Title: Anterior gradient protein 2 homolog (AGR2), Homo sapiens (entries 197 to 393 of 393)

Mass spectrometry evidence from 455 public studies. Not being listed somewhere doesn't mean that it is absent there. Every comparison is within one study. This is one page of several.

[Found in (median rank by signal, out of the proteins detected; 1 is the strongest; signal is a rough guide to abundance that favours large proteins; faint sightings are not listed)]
• pancreatic stellate cells  #1500 of 4200 (1 study)
• C3A cells  #1400 of 3400 (1 study)
• MCF7-TR cells  #860 of 1300 (1 study)
• HaCaT cells  #1600 of 3900 (7 studies, 220 to 2200)
• Ishikawa cells  #1800 of 5400 (2 studies, 350 to 3300)
• urothelial cells  #2200 of 7500 (1 study)
• oral squamous cell carcinoma  #1900 of 4600 (1 study)
• pancreatic neuroendocrine neoplasm  #2400 of 7000 (1 study)
• craniopharyngioma  #2100 of 5300 (1 study)
• 293T cells  #2600 of 7600 (1 study)
• 293T cells (Homo sapiens with Severe acute respiratory syndrome coronavirus 2)  #2600 of 7600 (1 study)
• colon submucosa/wall  #1600 of 3000 (1 study)
• NCI-H292 cells  #1400 of 2000 (1 study)
• Ewing sarcoma xenograft tumors (Homo sapiens with Mus musculus)  #2400 of 5600 (1 study)
• LNCaP cells  #2700 of 6500 (4 studies, 1200 to 3400)
• JSQ-3 cells  #1900 of 3300 (1 study)
• MIA PaCa-2 cells  #2700 of 6700 (2 studies, 2200 to 3200)
• teratoma  #2000 of 3400 (1 study)
• OECM-1 cells  #2800 of 6700 (1 study)
• MCF10A cells  #3200 of 8400 (2 studies, 3000 to 3300)
• T24 cells  #2700 of 6100 (2 studies, 1200 to 4300)
• keratinocytes  #2500 of 4900 (1 study)
• SNU-C5 cells (Homo sapiens with Escherichia coli)  #3500 of 9100 (1 study)
• SQ20B cells  #2100 of 3200 (1 study)
• anterior lens capsule  #2800 of 5500 (1 study)
• HepG2 cells  #3100 of 6700 (13 studies, middle half 2400 to 4600)
• luminal progenitor cells  #2900 of 5800 (1 study)
• SNU-C5 cells  #3400 of 8000 (1 study)
• SCC61 cells  #2200 of 3300 (1 study)
• head and neck squamous cell carcinoma tumor  #3700 of 9200 (1 study)
• LM3 cells  #3000 of 5300 (1 study)
• iPSC-derived microglia  #3400 of 6700 (2 studies, 2700 to 4100)
• neutrophils  #3100 of 5000 (1 study)
• OVCAR-3 cells  #4300 of 8700 (2 studies, 3900 to 4700)
• cancer cell lines  #3900 of 6600 (1 study)
• cerebral organoids  #3900 of 6500 (2 studies, 2700 to 5100)
• peripheral blood mononuclear cells  #4000 of 6600 (1 study)
• skin organoid epidermis  #4300 of 7100 (1 study)
• lentoid bodies  #4900 of 8700 (1 study)
• N/TERT-1 keratinocytes  #4600 of 6900 (1 study)

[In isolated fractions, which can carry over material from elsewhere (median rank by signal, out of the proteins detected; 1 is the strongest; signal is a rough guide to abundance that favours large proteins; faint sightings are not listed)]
• T47D cells, mitochondria  #20 of 2100 (1 study)
• MCF7 cells, nucleus  #25 of 980 (1 study)
• pancreatic cancer cells, culture medium  #31 of 1300 (1 study)
• pancreatic cancer cell lines, nucleus  #50 of 2800 (1 study)
• Caco-2 cells, culture medium  #44 of 2100 (2 studies, 28 to 60)
• LoVo cells, culture medium  #52 of 2100 (1 study)
• pancreatic cancer stem cells, culture medium  #53 of 1400 (1 study)
• pancreatic cancer cell lines, cell surface  #97 of 3600 (1 study)
• stomach, ultrafiltrate below 10 kDa  #68 of 1700 (1 study)
• MCF-7 cells, extracellular vesicles  #88 of 2400 (2 studies, 80 to 95)
• colorectal cancer organoids, culture medium  #120 of 3700 (1 study)
• HT-29 cells, culture medium  #100 of 2200 (1 study)
• MCF7 cells, cytosol  #63 of 810 (1 study)
• breast cancer cell lines, culture medium  #99 of 1500 (1 study)
• gastric mucus, mucus  #85 of 970 (1 study)
• BxPC-3 cells, culture medium  #140 of 2600 (1 study)
• MCF7 cells, membrane and organelle fraction  #120 of 1800 (1 study)
• MHCC97L cells, culture medium  #110 of 1100 (1 study)
• COLO 205 cells, culture medium  #160 of 2200 (1 study)
• stomach, ultrafiltrate fraction (<10 kDa)  #89 of 410 (1 study)
• NCI-H358 cells in decellularized lung scaffold, extracellular matrix extract (Homo sapiens with Rattus norvegicus)  #270 of 3000 (1 study)
• KM12L4a cells, culture medium  #300 of 2700 (1 study)
• bronchial epithelial cells, apical secretome  #130 of 500 (1 study)
• NCI-H2081 cells, culture medium  #230 of 1400 (1 study)
• PANC-1 cells, culture medium  #280 of 2000 (2 studies, 200 to 360)
• T-47D cells, extracellular vesicles  #160 of 690 (1 study)
• Caco-2 cells, membranes  #330 of 2600 (1 study)
• bronchial epithelial cells, mucus  #410 of 4000 (1 study)
• MDA-MB-231 cells, mitochondria  #320 of 2100 (1 study)
• H3255 cells, culture medium  #210 of 840 (1 study)
• HT-29 cells, extracellular vesicles  #360 of 2300 (1 study)
• Caco-2 cells, extracellular vesicles  #310 of 1700 (1 study)
• PC-3 cells, membranes  #520 of 4600 (1 study)
• NCI-H358 tumoroids, extracellular matrix extract  #400 of 2500 (1 study)
• MCF-12F cells, mitochondria  #370 of 2100 (1 study)
• MHCC97L cells, extracellular vesicles  #320 of 1500 (1 study)
• LoVo cells, extracellular vesicles  #430 of 2000 (1 study)
• LS1034 cells, culture medium  #740 of 5700 (1 study)
• nasal epithelial cells, mucus  #660 of 4000 (1 study)
• amniotic fluid, extracellular vesicles  #650 of 3400 (1 study)
• pancreatic ductal adenocarcinoma cells, secretome  #740 of 3100 (1 study)
• virions (Zaire ebolavirus with Homo sapiens)  #900 of 3300 (1 study)
• A549 cells, early endosomes (Homo sapiens with Influenza A virus)  #1900 of 7400 (1 study)
• A549 cells, late endosomes (Homo sapiens with Influenza A virus)  #2100 of 7200 (1 study)

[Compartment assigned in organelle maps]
• nucleus (UniProt gives secreted and endoplasmic reticulum)  NCI-H1568 cells, NCI-H1975 cells, NCI-H2009 cells, NCI-H727 cells
• endoplasmic reticulum  A549 cells

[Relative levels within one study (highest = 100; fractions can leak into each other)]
• prostate cancer cell lines 100, large intestine cancer cell lines 92, pancreas cancer cell lines 88, stomach cancer cell lines 73, down to central nervous system cancer cell lines 11
• RERF-LC-KJ cells 100, ABC-1 cells 18, PC-3 cells 4
• MCF7 cells 100, HCC70 cells 52, SK-BR-3 cells 23, HCC1937 cells 18, down to BT-549 cells 12
• MCF7 cells 100, HCC1419 cells 79, T47D cells 75, CAL-51 cells 47, down to SUM149PT cells 15
• SUM185PE cells 100, MDA-MB-453 cells 14, MDA-MB-231 cells 8, HCC1937 cells 8, down to HCC1599 cells 6
• HT-29 cells 100, RKO cells 8, induced pluripotent stem cells 6
• ZR-75 cells extracellular vesicles 100, MCF7 cells extracellular vesicles 60, MDA-MB-453 cells extracellular vesicles 12, MDA-MB-231 cells extracellular vesicles 3
• SU.86.86 cells 100, TT cells 4, KYSE-270 cells 1
• Caco-2 cells membranes 100, SK-BR-3 cells membranes 7, PNT2 cells membranes 5
• MKN cells 100, NUGC cells 14, HFE cells 1
• CAL-33 cells 100, SK-N-AS cells 10, HEK293T cells 7, Jurkat cells 1
• HuH-6 cells 100, HuH-1 cells 74, PLC/PRF/5 cells 71, PH5CH hepatocytes 43, down to HLE cells 1
• MCF7 cells 100
• HPAC cells 100, PANC-1 cells 80, AsPC-1 cells 4, SW1990 cells 1
• Huh-6 cells 100, HuH-1 cells 75, PLC/PRF/5 cells 72, PH5CH cells 43, down to HLE cells 1
• NCI-H1437 cells culture medium 100, NCI-H1975 cells culture medium 5, NCI-H23 cells culture medium 4
• PANC-1 cells 100, PANC-1 and stellate cell co-culture 73
• T47D cells mitochondria 100, MDA-MB-231 cells mitochondria 10, MCF-12F cells mitochondria 8

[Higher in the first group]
• PeS-9 (4 µM, 48 h) vs DMSO vehicle [human 22Rv1 prostate cancer cells]: 1.7× (n=3)
• gefitinib (48 h) vs untreated, both with control siRNA [human A431 epidermoid carcinoma cells]: 1.4× (n=3)
• perihilar cholangiocarcinoma vs intrahepatic cholangiocarcinoma on normal liver [fresh-frozen tumour tissue from patients with liver or bile duct cancers]: 13× (n=5)
• triple-negative breast tumor vs matched adjacent non-tumor tissue [surgically resected breast tissue from patients with triple-negative breast cancer]: 5.1× (n=9)
• DZNep vs vehicle, mock-infected [primary normal human bronchial epithelial cells (NHBE) grown in culture]: 1.7× (n=6)
• RS-35d (20 µM, 24 h) vs DMSO vehicle [human BxPC-3 pancreatic ductal adenocarcinoma cells]: 2.4× (n=3)
• goblet cells vs stem cells [goblet cells of human colon organoids grown in vitro vs stem cells of human colon organoids grown in vitro]: 1.6× (n=3)
• p53 and p62 double knockdown vs control shRNA [cultured human cancer cells carrying mutant p53 R273H]: 1.6× (n=2)
• FBL knockdown vs scrambled control, 96 h [cultured human cells]: 2× (n=3)
• STM METTL3 inhibitor vs DMSO [secreted proteins in conditioned medium of cultured human cells]: 1.9× (n=4)
• STM METTL3 inhibitor vs DMSO [cultured human cells]: 4.6× (n=4)
• neoplastic parenchyma vs histologically healthy acinar parenchyma [microdissected parenchymal regions of pancreas from pancreatic ductal adenocarcinoma patients]: 23× (n=9)
• conditioned medium from UVA-irradiated NHEK vs from non-irradiated NHEK [human HaCaT keratinocyte cell line]: quantified only in senescent medium (n=7)
• PRMT6 knockout vs none, both in JMJD5 knockout cells [human HepG2 cells]: 1.9× (n=3)
• basal-out suspension culture vs Matrigel culture, both in differentiation medium for 6 days [human jejunal enteroids derived from adult stem cells]: 3× (n=4)
• 10 nM R1881 vs ethanol vehicle [human LNCaP cells grown in charcoal-stripped serum medium]: 7.4× (n=3)
• compound T (48 h) vs DMSO [human LNCaP cells]: 2.1× (n=3)
• fibrotic honeycomb airways vs non-fibrotic control airways [airway cells laser-microdissected from human lung tissue sections]: 3× (n=6)
• fibrotic honeycomb airways vs fibrotic uninvolved airways [airway cells laser-microdissected from human lung tissue sections]: 2× (n=10)
• lung adenocarcinoma vs squamous cell carcinoma [formalin-fixed paraffin-embedded non-small cell lung cancer tissue]: 3.3× (n=14)
• FGF2 (24 h) vs control [human MCF-7 breast cancer cells]: 36× (n=3)
• FGF4 (24 h) vs control [human MCF-7 breast cancer cells]: 28× (n=3)
• STARD7 shRNA knockdown vs control shRNA [human MCF7 breast cancer cells]: 1.6× (n=3)
• long-term estrogen-deprived (LTED) vs parental, both serum-starved and unstimulated [human MCF7 breast cancer cells]: 23× (n=3)
• tamoxifen-resistant (TAMR) vs parental, both serum-starved and unstimulated [human MCF7 breast cancer cells]: 4.8× (n=3)
• long-term estrogen-deprived (LTED) cells in their own estrogen-free medium vs parental cells in normal medium [human MCF7 breast cancer cells]: 10× (n=3)
• tamoxifen-resistant (TAMR) cells with 4-hydroxytamoxifen vs parental cells in normal medium [human MCF7 breast cancer cells]: 4.5× (n=3)
• long-term estrogen deprivation vs parental regular medium [human MCF7 breast cancer cells]: 24× (n=3)
• palbociclib (7 days) vs DMSO, in serum-containing medium [human MDA-MB-231 breast cancer cells]: 5.2× (n=2)
• palbociclib (7 days) vs DMSO, serum-free medium for the last 24 h [human MDA-MB-231 breast cancer cells]: 3.8× (n=3)
• radioresistant vs parental (radiosensitive) [human MDA-MB-231 triple-negative breast cancer cells]: quantified only in radioresistant (n=3)
• pancreatic ductal adenocarcinoma vs normal [formalin-fixed paraffin-embedded pancreas tissue from people]: 7.6× (n=9)
• day 59 duct-like organoids vs day 13 pancreatic progenitors [pancreatic cells differentiated in vitro from human embryonic stem cell line HUES8]: 35× (n=3)
• long-term zinc treatment vs untreated [human PC-3 prostate cancer cells]: 3.1× (n=3)
• PC3 prostate cancer cells vs benign RWPE-1 cells, both in MEM [human PC3 prostate cancer cells vs human RWPE-1 benign prostate epithelial cells]: 3.9× (n=3)
• compound T (48 h) vs DMSO [human PC3 cells]: 1.7× (n=3)
• β-boswellic acid (50 µM, 48 h) vs untreated [human PC-3 prostate cancer cells]: 1.6× (n=3)
• signet ring carcinoma cells vs non-cancerous epithelial cells [laser-microdissected cells from formalin-fixed prostate tissue of a patient with signet ring cell carcinoma]: 2.1× (n=3)
• 10-fold excess cysteine vs complete medium (24 h) [human SKBR3 cells]: 2.6× (n=3)
• ELX/TEZ/IVA treatment vs baseline before treatment [sputum of people with cystic fibrosis]: 1.7× (n=23)
• temozolomide for 13 days vs untreated [human U251 glioblastoma cells under continuous temozolomide treatment]: 2.2× (n=5)
• stage T2-T3 grade 3 vs stage Ta grade 1 tumours [urothelial bladder cancer tissue from patients]: 5× (n=6)
• 1 nM R1881 for 14 h vs DMSO [human VCaP prostate cancer cells after 2 days in hormone-deprived medium]: 2.6× (n=3)
• 1 nM R1881 for 28 h vs DMSO [human VCaP prostate cancer cells after 2 days in hormone-deprived medium]: 4.2× (n=3)

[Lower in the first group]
• 22Rv1 prostate cancer cells vs benign RWPE-1 cells, both in MEM [human 22Rv1 prostate cancer cells vs human RWPE-1 benign prostate epithelial cells]: 40× (n=3)
• 3D culture vs 2D culture [human C3A hepatocellular carcinoma cells]: 2× (n=3)
• SARS-CoV-2 infection (24 h) vs mock [human Calu-3 cells]: 1.3× (n=3)
• STIL vs FOXJ1-negative epithelium [laser-microdissected epithelial cells from human fallopian tube lesions and high-grade serous carcinoma]: 7.7× (n=8)
• p53 signature vs FOXJ1-negative epithelium [laser-microdissected epithelial cells from human fallopian tube lesions and high-grade serous carcinoma]: 3.3× (n=5)
• invasive carcinoma vs FOXJ1-negative epithelium [laser-microdissected epithelial cells from human fallopian tube lesions and high-grade serous carcinoma]: 24× (n=6)
• high-irradiance blue light vs dark control [human HaCaT keratinocytes]: quantified only in control (n=3)
• TNF-α (10 ng/ml) vs untreated [human HaCaT keratinocytes]: 1.6× (n=6)
• gefitinib-resistant HCC827/GR vs parental HCC827 [human HCC827 lung adenocarcinoma cells]: 4.2× (n=3)
• TGFB1 (10 ng/mL, 48 h) vs untreated [human HCCLM3 hepatocellular carcinoma cells]: 2.4× (n=3)
• 25 µM mitragynine (24 h) vs DMSO vehicle [human HT-29 colorectal adenocarcinoma cells]: 1.6× (n=5)
• LNCaP prostate cancer cells vs benign RWPE-1 cells, both in MEM [human LNCaP prostate cancer cells vs human RWPE-1 benign prostate epithelial cells]: 28× (n=3)
• squamous cell carcinoma vs adenocarcinoma [early-stage non-small cell lung cancer tumours]: 2.4× (n=32)
• large cell neuroendocrine carcinoma vs adenocarcinoma [early-stage non-small cell lung cancer tumours]: 2.7× (n=10)
• squamous cell carcinoma vs adenocarcinoma [primary non-small cell lung tumours from patients]: 4.5× (n=24)
• miR-200c knockout vs wild type, both treated with 5 µM doxorubicin for 6 h [human MCF7 breast cancer cells]: 1.6× (n=3)
• co-culture with neural progenitor cells vs spheroids alone [human MCF-7 breast cancer cells FACS-sorted from 3D spheroids]: 2.5× (n=4)
• PLXNB2 siRNA knockdown vs control siRNA, both as clusters [human MDA-MB-231 breast cancer cells]: 2.2× (n=3)
• castration-resistant LNCaP-AI vs hormone-naive LNCaP tumours [orthotopic tumours from human LNCaP prostate cancer cells grown in the prostate of male nude mice]: 11× (n=3)
• JNJ-64619178 plus indisulam (96 h) vs DMSO [human PSN1 pancreatic cancer cells]: 2.3× (n=8)
• cysteine-free medium vs complete medium (24 h) [human SKBR3 cells]: 1.8× (n=4)

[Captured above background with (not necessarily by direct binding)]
• calnexin-HA pull-down vs untagged-cell pull-down, mock-infected [anti-HA pull-downs of ER-enriched post-mitochondrial fractions from human A549 cells]: 30× (n=6)
• x-alk-IAA probe with UV vs DMSO vehicle [neutravidin pull-downs of clicked probe-labeled proteins from human epithelial cancer cells]: 3.1× (n=4)
• His-VHHp62 pull-down vs beads without VHHp62 [anti-His magnetic bead pull-downs from lysates of human Huh7 cells]: 4.8× (n=3)
• 3D spheroids (tumor-initiating cell enriched) vs 2D culture [human L3.6pl pancreatic cancer cells]: 2.3× (n=2)
• 3D spheroids (tumor-initiating cell enriched) vs 2D culture [human L3.6sl pancreatic cancer cells]: 2.2× (n=2)
• IRE1β-FLAG pull-down vs control without transgene [anti-FLAG pull-downs from human LS174T colon epithelial cells]: 70× (n=3)
• GFP-GABARAP pull-down vs GFP-3xFLAG alone [anti-GFP pull-downs from human MCF-7 cells expressing doxycycline-induced GFP-tagged proteins]: quantified only in GABARAP (n=4)
• GFP-GABARAPL2 pull-down vs GFP-3xFLAG alone [anti-GFP pull-downs from human MCF-7 cells expressing doxycycline-induced GFP-tagged proteins]: quantified only in GABARAPL2 (n=4)

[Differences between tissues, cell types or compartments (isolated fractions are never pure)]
• amniotic mesenchymal stem cell medium vs amniotic epithelial cell medium [Homo sapiens culture medium]: quantified only in hAEC medium (n=3)
• DCX-YFP positive vs negative cells, time point 3 [FACS-sorted cells from human cerebral organoids carrying a DCX-YFP reporter]: quantified only in DCX- tp3 (n=3)
• supermeres vs extracellular vesicle pellet, 2D culture [conditioned medium of human DiFi colorectal cancer cells]: quantified only in Supermere 2D (n=3)
• exomeres vs extracellular vesicle pellet, 3D culture [conditioned medium of human DiFi colorectal cancer cells]: 3.5× lower (n=3)
• supermeres vs extracellular vesicle pellet, 3D culture [conditioned medium of human DiFi colorectal cancer cells]: 3.9× lower (n=3)
• epithelium overlying fibroblastic foci vs IPF alveoli [laser-capture microdissected formalin-fixed lung tissue from humans]: 3.3× higher (n=11)
• FOXJ1-positive vs FOXJ1-negative epithelium [laser-microdissected epithelial cells from human fallopian tube lesions and high-grade serous carcinoma]: 2.4× higher (n=25)
• tumor cell regions vs cancer-associated fibroblast regions [Homo sapiens]: 21× higher (n=3)
• HepG2 cells vs PH5CH hepatocytes [Homo sapiens]: 61× lower (n=3)
• HLE cells vs PH5CH hepatocytes [Homo sapiens]: 330× lower (n=3)
• HT-29 cells vs iPSCs [Homo sapiens]: 18× higher (n=3)
• Huh-7 Lunet hepatoma cells vs HEK293 cells [Homo sapiens]: quantified only in Huh-7 Lunet (n=4)
• blood vessels vs alveoli [laser-microdissected formalin-fixed paraffin-embedded lung sections from people with idiopathic pulmonary fibrosis]: 6.7× lower (n=3)
• MCF-7 vs HEK293 cells [Homo sapiens]: 220× higher (n=3)
• MDA-MB-231 exosomes vs MCF7 exosomes [Homo sapiens extracellular vesicles]: 15× lower (n=4)
• MDA-MB-453 exosomes vs MCF7 exosomes [Homo sapiens extracellular vesicles]: 4.3× lower (n=4)
• ductal organoids vs exocrine tissue [Homo sapiens]: 160× higher (n=2)
• stroma vs tumor epithelium [Homo sapiens]: 34× lower (n=15)
• PC3 vs 22RV1 cells, both vehicle controls in full medium [Homo sapiens]: 1.8× higher (n=2)
• SCC-25 cells vs HSC-6 cells [Homo sapiens]: quantified only in HSC-6 (n=3)